PF3D7_1241100 (Polyadenylation factor subunit 2, putative) in Plasmodium falciparum

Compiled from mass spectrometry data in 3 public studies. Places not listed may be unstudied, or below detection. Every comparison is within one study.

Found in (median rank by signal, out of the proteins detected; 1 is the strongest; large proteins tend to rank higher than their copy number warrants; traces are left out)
cultured cells | rank 2400 of 3800 (2 studies)
gametocytes | rank 2800 of 4300 (1 study)
asexual blood stage (Plasmodium falciparum with Homo sapiens) | rank 3700 of 5900 (1 study)